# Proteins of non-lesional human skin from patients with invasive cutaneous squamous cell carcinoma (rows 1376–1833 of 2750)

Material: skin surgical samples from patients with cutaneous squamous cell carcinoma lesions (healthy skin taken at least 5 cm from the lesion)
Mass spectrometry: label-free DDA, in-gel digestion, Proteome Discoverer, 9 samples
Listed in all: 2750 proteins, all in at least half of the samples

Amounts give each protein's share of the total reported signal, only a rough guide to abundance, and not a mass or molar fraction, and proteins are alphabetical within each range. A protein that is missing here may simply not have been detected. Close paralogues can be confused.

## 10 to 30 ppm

FGGY_N domain-containing protein (A0A0B4J2A0)
Ig-like domain-containing protein (A0A0G2JRQ6)
acidPPc domain-containing protein (A0A286YEZ7)
ABCA8
ABHD14A-ACY1
ABHD5
ABI1
ACAD8
ACOT13
ACOT7
ACOX1
ACP3
ACSS2
ACTR1B
ADAR
ADRM1
ADSS2
AGK
AGO1
AIP
ALDH16A1
ALDH1L1
ALOX5AP
ANG
ANK3
ANKFY1
ANKRD22
ANXA8L1
AP2A2
AP2S1
APOA2
AQP1
ARL3
ARL8B
ATAD3A
ATP6V0A1
ATP6V0D1
ATP6V1C1
AWAT2
BAG6
BASP1
BAX
BCAM
BDH1
BRI3BP
BROX
C11orf54
C1QA
C1R
C4A
C4B
C8B
C8G
CALML5
CALU
CAMK2D
CAPNS2
CAPRIN1
CASP1
CBX3
CCDC80
CD14
CD207
CD209
CD5L
CDH13
CDSN
CFHR1
CFI
CGN
CHCHD3
CHD4
CHMP4B
CHP1
CIAPIN1
CILP
CISD2
CLIC3
CLUH
CMAS
CNBP
COL6A6
COMP
COPE
COPS2
COPS4
COPZ1
CORO7-PAM16
COX5A
CPOX
CPQ
CPSF6
CPT2
CRYL1
CSDE1
CSK
CSNK2A1
CTBP1
CTHRC1
CUL3
CYBB
CYP27A1
CZIB
DAZAP1
DBT
DCPS
DCTN3
DDAH1
DDX23
DDX3X
DDX42
DERA
DHRS1
DHRS7
DIP2B
DPT
DRG1
DSG2
DUSP3
DYNLRB2
ECHDC1
ECM1
ECPAS
EEF1E1-BLOC1S5
EIF1
EIF2A
EIF2B1
EIF3H
EIF4E
EIF5
ELANE
ELOB
ELOC
EML4
ENDOD1
EPB41L2
EPS15
EPS8L2
EPX
ERG28
ESYT2
EWSR1
2-oxoisovalerate dehydrogenase subunit alpha (F5H5P2)
DUF3456 domain-containing protein (F8W031)
FABP9
FAM120A
FAM98B
FAR2
FARSA
FBLN5
FDFT1
FEN1
FERMT2
FIS1
FLOT1
FLOT2
G3BP1
GATD1
GBP2
GCA
GFPT1
GHITM
GLB1
GLG1
GLIPR2
GLRX
GLRX3
GLUL
GMPPA
GMPPB
GNA11
GNA13
GNAI1
GNS
GOLGA2
GOLGA3
GPN1
GPS1
GPX3
GRB2
GSTM2
GTPBP4
GYG1
GYS1
H1-2
H1-3
H2AC21
H2AC25
40S ribosomal protein S15a (H3BN98)
HACD3
HAGH
HCFC1
HEBP1
HECTD1
HERC4
HIP1R
HLA-A
HMGCR
HMOX2
HNRNPA0
HNRNPH2
HPGD
HPR
HSD17B11
HSD17B8
HSDL2
HSPBP1
IDH3G
IFIT1
IGHV5-51
IGKV2D-28
IGKV3D-20
IGLV7-46
IL18
IL36G
ILVBL
IMPA1
INF2
IPO9
IRF6
ITPA
KANK2
KLK7
KLKB1
KPNA3
KRT38
KRT4
KRT74
LAMA4
LCN2
LEMD2
LGALSL
LIMA1
LMOD1
LNPEP
LPCAT2
LRG1
LSM2
LUC7L2
LY6D
LYPD3
LYPLA1
LYPLAL1
MACROH2A2
MAGEA4
MANF
MAP2K1
MARCKS
MAT2B
MBOAT7
MCCC1
MCM2
MCM3
MCM4
MCTS1
MPST
MROH1
MRPS34
MTA2
MTAP
MVK
MX1
MYBBP1A
MYO6
NAA15
NAE1
NAGA
NAP1L4
NASP
NCBP1
NCF2
NDUFA5
NDUFB10
NDUFB11
NDUFB3
NDUFB9
NDUFS4
NDUFS5
NDUFS7
NFIB
NID1
NIPSNAP1
NIPSNAP3A
NME3
NOP2
NPLOC4
NQO2
NRDC
NSUN2
NT5E
NUCB1
NUDT21
NUP155
NUP205
NUP93
OAS3
OAT
OLFML3
OSTC
OSTF1
PABPC4
PABPN1
PADI2
PBDC1
PCOLCE
PDCD10
PDCD11
PDLIM7
PDXK
PECR
PELP1
PFAS
PFN2
PGLYRP2
PITHD1
PITPNB
PLBD1
PLTP
POF1B
POLR2B
PPME1
PPP1CB
PPP1CC
PPP1R13L
PPP2R5D
PRKACA
PROS1
PTGS1
QKI
RAB21
RAB3D
RAB3GAP2
RAB5B
RAB6A
RAB8A
RAB9A
RABGEF1
RAC2
RAD23A
RALB
RANBP2
RAP1B
RAP2B
RBM3
RBM39
RBP4
RCC1
RDH14
RELA
RER1
RETSAT
RHOA
RHOG
RIGI
RNASE3
RNASE7
ROCK2
RPL31
RPL36A
RPL37A
RPL38
RPLP1
RPS27
RPS27L
RTCB
SAE1
SART3
SBDS
SCAMP2
SCEL
SDC1
SDR16C5
SDR9C7
SEC13
SEC63
SERPINA6
SERPINB2
SERPINB8
SERPINF2
SF3B2
SFXN1
SGSH
SHMT1
SLC16A3
SLC1A5
SLC25A13
SLC39A11
SMARCA5
SMARCC2
SMC1A
SNRNP70
SNTB2
SNU13
SNX3
SNX5
SNX9
SOAT1
SORBS2
SPINK5
SPON1
SRP9
SRPRA
SRPX
SSR1
SSR4
SSRP1
STAB1
STAM
STAT6
STEAP4
STING1
STK24
STK4
STMN1
STOML2
STX12
STXBP3
SUB1
SUN1
SWAP70
TAP2
TES
THBS2
THOP1
TIMP3
TLN2
TM7SF2
TM9SF3
TMED4
TMOD3
TMPO
TMX4
TNFAIP2
TOLLIP
TOP2B
TOR1AIP1
TRAP1
TTC39B
TUBA1C
TXNDC12
TXNDC17
U2AF1
UBA6
UBE2K
UBE2M
UBLCP1
UQCRB
USP7
USP9X
UTRN
VAPB
VASP
VCAN
WASF2
WDR77
XPO7
XPOT
YBX3